LOC123093165 (Uncharacterized protein), Triticum aestivum [A0A3B6IUF1]

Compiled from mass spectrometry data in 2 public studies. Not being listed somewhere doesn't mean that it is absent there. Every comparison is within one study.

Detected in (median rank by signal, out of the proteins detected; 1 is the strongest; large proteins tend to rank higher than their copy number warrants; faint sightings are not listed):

  root	#35 of 6100 (1 study)
  leaf	#93 of 4100 (1 study)

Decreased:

  drought (20% PEG-6000, 8 days) vs control, in leaves of hydroponically grown wheat seedlings (cultivar Leningradskaya 6): 1.8x (n=3)